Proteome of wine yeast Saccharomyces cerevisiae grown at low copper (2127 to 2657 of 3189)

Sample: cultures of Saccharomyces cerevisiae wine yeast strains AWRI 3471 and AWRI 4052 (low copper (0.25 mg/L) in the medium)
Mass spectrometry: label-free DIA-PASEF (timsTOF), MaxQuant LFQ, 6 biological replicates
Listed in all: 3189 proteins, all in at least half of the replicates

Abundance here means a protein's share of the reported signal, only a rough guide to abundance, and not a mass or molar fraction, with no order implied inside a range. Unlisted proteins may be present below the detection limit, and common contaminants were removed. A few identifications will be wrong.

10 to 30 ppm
AAT1 [Q01802]
ACS1 [Q01574]
AHC2 [P25649]
AIM3 [P38266]
AIM6 [Q07716]
AIR2 [Q12476]
AKL1 [P38080]
ALD2 [P47771]
ALF1 [P53904]
ALG11 [P53954]
ALG9 [P53868]
ALT2 [P52892]
AMD1 [P15274]
ANR2 [P36090]
AOS1 [Q06624]
APL3 [P38065]
APS3 [P47064]
ARA2 [Q04212]
ARG8 [P18544]
ARH1 [P48360]
ARL3 [Q02804]
ASG1 [P40467]
ASI3 [P53983]
ASK1 [P35734]
ATE1 [P16639]
ATG1 [P53104]
ATG16 [Q03818]
ATG29 [Q12092]
ATG3 [P40344]
ATG4 [P53867]
AUS1 [Q08409]
AXL2 [P38928]
BDH2 [P39713]
BDP1 [P46678]
BDS1 [Q08347]
BET4 [Q00618]
BIG1 [P38813]
BMS1 [Q08965]
BNI4 [P53858]
BNI5 [P53890]
BOI1 [P38041]
BOI2 [P39969]
BOL3 [P39724]
BRE2 [P43132]
BTN2 [P53286]
BUD3 [P25558]
BUD6 [P41697]
BUD7 [Q08754]
BUG1 [Q12191]
BYE1 [P36106]
CAB1 [Q04430]
CAD1 [P24813]
CAT2 [P32796]
CBP3 [P21560]
CBP4 [P37267]
CCC1 [P47818]
CCL1 [P37366]
CDC39 [P25655]
CDD1 [Q06549]
CEF1 [Q03654]
CEM1 [P39525]
CGI121 [Q03705]
CIR2 [Q08822]
COA1 [P40452]
COG1 [P53079]
COG2 [P53271]
COG6 [P53959]
COX8 [P04039]
COX9 [P07255]
CRM2 [Q12275]
CSM1 [P25651]
CST6 [P40535]
CTF4 [Q01454]
CTR9 [P89105]
CUS1 [Q02554]
CUS2 [P53830]
CUZ1 [P53899]
CWC27 [Q02770]
CYT2 [Q00873]
DAD2 [P36162]
DAM1 [P53267]
DAP2 [P18962]
DAS2 [Q12084]
DBP6 [P53734]
DBP8 [P38719]
DCK1 [Q06409]
DCP2 [P53550]
DDP1 [Q99321]
DFR1 [P07807]
DIA4 [P38705]
DIC1 [Q06143]
DNF2 [Q12675]
DOM34 [P33309]
DOT6 [P40059]
DRE2 [P36152]
DRN1 [P53255]
DRS2 [P39524]
DSD1 [P53095]
DSF2 [P38213]
DSS4 [P32601]
DTD1 [Q07648]
DUF1 [Q99247]
DUN1 [P39009]
ECM1 [P39715]
ECM21 [P38167]
ECM25 [P32525]
ECM29 [P38737]
ECM31 [P38122]
ECM32 [P32644]
ECM4 [P36156]
EFM1 [P38732]
EFR3 [Q03653]
EGO2 [Q3E830]
ELC1 [Q03071]
ELP2 [P42935]
ELP3 [Q02908]
EMC2 [P47133]
EMC4 [P53073]
ENT1 [Q12518]
ENV7 [Q12003]
FAF1 [P40546]
FAR3 [P46671]
FCF2 [Q12035]
FET4 [P40988]
FLC1 [Q08967]
FLC2 [P39719]
FMP41 [P53889]
FOL1 [P53848]
FPK1 [P53739]
FRQ1 [Q06389]
FTR1 [P40088]
FYV8 [P46949]
FZO1 [P38297]
GAL11 [P19659]
GCD10 [P41814]
GCD14 [P46959]
GCD2 [P12754]
GCN5 [Q03330]
GCR2 [Q01722]
GEA2 [P39993]
GET4 [Q12125]
GFD1 [Q04839]
GIP3 [Q03016]
GIR2 [Q03768]
GIS1 [Q03833]
GLG1 [P36143]
GMH1 [P36125]
GND2 [P53319]
GPA2 [P10823]
GPI13 [Q07830]
GPI8 [P49018]
GRX6 [Q12438]
GSC2 [P40989]
GYL1 [Q04322]
GYP6 [P32806]
GYP7 [P48365]
HAP1 [P0CE41]
HAT1 [Q12341]
HAT2 [P39984]
HCA4 [P20448]
HER1 [Q12276]
HES1 [P35843]
HIS6 [P40545]
HOC1 [P47124]
HPC2 [Q01448]
HSF1 [P10961]
HSK3 [P69852]
HSM3 [P38348]
HSU1 [Q12198]
IBA57 [P47158]
IES1 [P43579]
IES2 [P40154]
IFA38 [P38286]
IFM1 [P25038]
IGO1 [P53897]
ILM1 [P47155]
IMP4 [P53941]
INM2 [Q05533]
INP54 [Q08227]
IOC2 [Q12072]
IOC3 [P43596]
IOC4 [Q04213]
IRE1 [P32361]
ISW2 [Q08773]
JAC1 [P53193]
JIP4 [Q03361]
JNM1 [P36224]
KAP104 [P38217]
KCC4 [P25389]
KIN1 [P13185]
KKQ8 [P36004]
KRE5 [P22023]
KSP1 [P38691]
KTD1 [P39548]
KTR3 [P38130]
KTR6 [P54070]
LDB19 [Q12502]
LGE1 [Q02796]
LSM2 [P38203]
LST8 [P41318]
LTV1 [P34078]
MAG1 [P22134]
MAM3 [Q12296]
MATALPHA2/HMLALPHA2/HMRA2 [P0CY08]
MBB1 [P39534]
MCM3 [P24279]
MCM4 [P30665]
MDH2 [P22133]
MDM10 [P18409]
MDR1 [P53258]
MEC1 [P38111]
MED2 [Q12124]
MED7 [Q08278]
MET2 [P08465]
MET7 [Q08645]
MHF1 [Q3E835]
MIC12 [P38341]
MIC26 [P50087]
MIX23 [P38162]
MKC7 [P53379]
MMS21 [P38632]
MMT1 [Q03218]
MNN1 [P39106]
MNN5 [P46982]
MNT4 [P53745]
MOB1 [P40484]
MRP10 [O75012]
MRP17 [P28778]
MRPL17 [P36528]
MRPL20 [P22354]
MRPL31 [P14063]
MRPL35 [Q06678]
MRPL39 [P36533]
MRPL7 [P36519]
MRPL9 [P31334]
MRPS9 [P38120]
MSD1 [P15179]
MSF1 [P08425]
MSH2 [P25847]
MSI1 [P13712]
MSN2 [P33748]
MSS18 [P08593]
MSY1 [P48527]
MTR10 [Q99189]
MTR2 [P34232]
MVP1 [P40959]
NAF1 [P53919]
NAM2 [P11325]
NAN1 [Q02931]
NAS6 [P50086]
NDC1 [P32500]
NHA1 [Q99271]
NKP1 [Q12493]
NMA2 [P53204]
NNF1 [P47149]
NNT1 [Q05874]
NPA3 [P47122]
NPY1 [P53164]
NRP1 [P32770]
NSA2 [P40078]
NSE3 [Q05541]
NSL1 [Q12143]
NST1 [P53935]
NTA1 [P40354]
NUP133 [P36161]
NUP157 [P40064]
NUP188 [P52593]
NUP85 [P46673]
OCH1 [P31755]
OPI1 [P21957]
OPI3 [P05375]
ORC4 [P54791]
ORM1/ORM2 [P53224]
OTU1 [P43558]
OXR1 [Q08952]
PAH1 [P32567]
PAM1 [P37304]
PAN2 [P53010]
PAN6 [P40459]
PAP2 [P53632]
PAR32 [Q12515]
PBS2 [P08018]
PBY1 [P38254]
PDC2 [P32896]
PDP3 [Q06188]
PDR11 [P40550]
PEA2 [P40091]
PEP7 [P32609]
PES4 [P39684]
PET54 [P10834]
PEX17 [P40155]
PEX30 [Q06169]
PEX4 [P29340]
PFF1 [P38244]
PGD1 [P40356]
PHO2 [P07269]
PHO4 [P07270]
PHO85 [P17157]
PHO86 [P46956]
PIC2 [P40035]
PIH1 [P38768]
PIK1 [P39104]
PKC1 [P24583]
PMC1 [P38929]
PNG1 [Q02890]
PNO1 [Q99216]
POL12 [P38121]
POL5 [P39985]
POM34 [Q12445]
POP2 [P39008]
POS5 [Q06892]
POX1 [P13711]
PPA2 [P28239]
PPN2 [P40152]
PRI1 [P10363]
PRP11 [Q07350]
PRP24 [P49960]
PRP4 [P20053]
PRP40 [P33203]
PRS4 [P38063]
PTH2 [P34222]
PUF4 [P25339]
PUS4 [P48567]
PUT1 [P09368]
PXA2 [P34230]
RAD2 [P07276]
RAV1 [P47104]
RBA50 [Q04418]
RCF1 [Q03713]
RCF2 [P53721]
RFC4 [P40339]
RFC5 [P38251]
RGD1 [P38339]
RHO2 [P06781]
RIM11 [P38615]
RIM15 [P43565]
RIM2 [P38127]
RIX1 [P38883]
RKM3 [P38222]
RKR1 [Q04781]
RLF2 [Q12495]
RMD1 [Q03441]
RMD8 [P43620]
RMR1 [P53060]
RNH202 [Q05635]
ROD1 [Q02805]
ROK1 [P45818]
RPC17 [P47076]
RPI1 [P23250]
RPL21B [Q12672]
RPN14 [P53196]
RRN9 [P53437]
RRP14 [P36080]
RRP3 [P38712]
RRP36 [Q12481]
RRP45 [Q05636]
RSA1 [Q08932]
RSA4 [P25382]
RSC30 [P38781]
RSM23 [Q01163]
RSM26 [P47141]
RTK1 [Q12100]
RTR1 [P40084]
RXT3 [Q07458]
SAC7 [P17121]
SAM37 [P50110]
SCO2 [P38072]
SDT1 [P53078]
SEC11 [P15367]
SEC20 [P28791]
SEC6 [P32844]
SEC66 [P33754]
SGT1 [Q08446]
SHE4 [P51534]
SHG1 [P38337]
SIF2 [P38262]
SIP5 [P40210]
SIR3 [P06701]
SIS2 [P36024]
SKG1 [P36169]
SKI2 [P35207]
SKI6 [P46948]
SKN7 [P38889]
SLX9 [P53251]
SMC3 [P47037]
SMC4 [Q12267]
SMD2 [Q06217]
SMX2 [P40204]
SMY1 [P32364]
SMY2 [P32909]
SNC1 [P31109]
SNF2 [P22082]
SNF4 [P12904]
SNQ2 [P32568]
SNT309 [Q06091]
SNZ1 [Q03148]
SOG2 [Q08817]
SPC24 [Q04477]
SPC3 [Q12133]
SPC42 [P36094]
SPO14 [P36126]
SPP1 [Q03012]
SPT3 [P06844]
SQT1 [P35184]
SRB2 [P34162]
SRB4 [P32569]
SSM4 [P40318]
SST2 [P11972]
STP22 [P25604]
SUR7 [P54003]
SWD2 [P36104]
SYF2 [P53277]
SYG1 [P40528]
SYO1 [Q07395]
TAF1 [P46677]
TAF11 [Q04226]
TAF3 [Q12297]
TAF4 [P50105]
TAF7 [Q05021]
TAH1 [P25638]
TAO3 [P40468]
TFA1 [P36100]
TFB5 [Q3E7C1]
TFC1 [P32367]
TGL4 [P36165]
TIM22 [Q12328]
TIR2 [P33890]
TIS11 [P47977]
TMA23 [Q03525]
TMA64 [Q04600]
TMT1 [P32643]
TOP1 [P04786]
TPK1 [P06244]
TRE1 [Q08919]
TRK1 [P12685]
TRM13 [Q12383]
TRM8 [Q12009]
TRM82 [Q03774]
TRP4 [P07285]
TRR2 [P38816]
TRS23 [Q03784]
TSC10 [P38342]
TUB4 [P53378]
TYW1 [Q08960]
UBC8 [P28263]
UBP12 [P39538]
UBX2 [Q04228]
UBX3 [Q12229]
UBX7 [P38349]
UFO1 [Q04511]
URB1 [P34241]
URH1 [Q04179]
URM1 [P40554]
URN1 [Q06525]
UTP10 [P42945]
UTP13 [Q05946]
UTP5 [Q04177]
UTP7 [P40055]
VAC7 [P53950]
VAM7 [P32912]
VHR1 [P40522]
VID30 [P53076]
VPS13 [Q07878]
VPS35 [P34110]
VPS45 [P38932]
VPS53 [P47061]
VPS75 [P53853]
VRP1 [P37370]
VTC3 [Q02725]
VTC5 [P38966]
WWM1 [P43582]
XDJ1 [P39102]
XKS1 [P42826]
YAE1 [P47118]
YAF9 [P53930]
YAP1802 [P53309]
YBP1 [P38315]
YBR053C [P38235]
YBR225W [P38321]
YBR242W [P38331]
YBR255C-A [Q3E776]
YCH1 [P42937]
YCK3 [P39962]
YCL012C [Q8J0M4]
YCR090C [P25654]
YCR102C [P25608]
YDL186W [P48568]
YDR061W [Q12298]
YDR286C [Q05530]
YDR541C [Q03049]
YEL043W [P32618]
YER079W [P40052]
YER152C [P10356]
YFH7 [P43591]
YFR018C [P43599]
YGL159W [P53110]
YGR111W [P53265]
YGR117C [P53270]
YGR122W [P53272]
YGR237C [P50089]
YGR266W [P53326]
YJL016W [P47072]
YJR085C [P47131]
YKL023W [P36103]
YKL091C [P33324]
YLR118C [Q12354]
YLR278C [Q05854]
YLR283W [Q05867]
YLR352W [Q06479]
YMC2 [P38087]
YML037C [Q03703]
YML082W [Q04533]
YML131W [Q03102]
YMR102C [Q03177]
YNG2 [P38806]
YNL035C [P53962]
YNL115C [P53925]
YOR111W [Q99210]
YOR389W/YPL277C [Q08912]
YPK9 [Q12697]
YPL245W [Q12179]
YPL247C [Q12523]
YPR064W [Q12492]
YPT6 [Q99260]
YRB30 [P53107]
YVC1 [Q12324]
ZDS1 [P50111]
ZIM17 [P42844]
ZNG1 [P53729]

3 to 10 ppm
IZH4 [Q99393]
NBP35 [P52920]